# Aedes aegypti 5576841 – Heat shock protein 83 [Q16KZ2]

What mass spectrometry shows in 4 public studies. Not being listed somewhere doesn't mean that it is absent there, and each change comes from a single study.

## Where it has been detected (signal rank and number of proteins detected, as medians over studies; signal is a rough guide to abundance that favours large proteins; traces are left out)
  embryo (Aedes aegypti with Wolbachia pipientis)  #59 of 1000 (1 study)
  testis (Aedes aegypti with Wolbachia pipientis)  #91 of 2400 (1 study)
  midgut  #170 of 2900 (1 study)
  Aag-2 cells (Aedes aegypti with Chikungunya virus)  #130 of 1300 (1 study)
  Aag-2 cells  #140 of 1400 (1 study)
  larva  #130 of 860 (1 study)